Caenorhabditis elegans git-1 – GIT1 (Mammalian G protein-coupled receptor kinase InTeractor 1) homolog

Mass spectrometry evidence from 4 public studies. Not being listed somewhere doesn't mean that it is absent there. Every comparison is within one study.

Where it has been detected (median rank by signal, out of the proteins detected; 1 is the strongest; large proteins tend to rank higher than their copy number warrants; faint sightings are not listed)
- young adult	#3200 of 5400 (1 study)
- whole animal	#4000 of 6000 (1 study)

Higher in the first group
- day 6 vs day 0, wild type — insoluble protein aggregates from Caenorhabditis elegans — 2.6-fold (n=3)

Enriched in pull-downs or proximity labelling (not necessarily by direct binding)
- Hsp16.2 pull-down vs pre-immune serum control, at 20 °C — antiserum co-immunoprecipitations from lysate of mixed-stage Caenorhabditis elegans worms — 2.5-fold (n=3)